# USP36 (Ubiquitin specific peptidase 36), Gallus gallus

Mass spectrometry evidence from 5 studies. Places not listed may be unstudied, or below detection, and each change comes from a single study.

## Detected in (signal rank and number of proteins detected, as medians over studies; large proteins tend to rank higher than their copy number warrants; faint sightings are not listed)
DT40 cells | rank 3600 of 6100 (1 study)
bursa of Fabricius (Gallus gallus with Reticuloendotheliosis virus) | rank 3800 of 5600 (1 study)
chondrogenic micromass culture | rank 4100 of 5900 (1 study)

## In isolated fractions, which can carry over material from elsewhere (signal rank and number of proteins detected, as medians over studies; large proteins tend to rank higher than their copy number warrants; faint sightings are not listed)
DT40 cells, chromatin | rank 160 of 4200 (1 study)

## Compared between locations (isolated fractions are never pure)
migrasomes (collagen) vs cell body [Gallus gallus embryo cells]: 2.2x lower (n=3)
migrasomes (trypsin) vs cell body [Gallus gallus embryo cells]: 2x lower (n=2)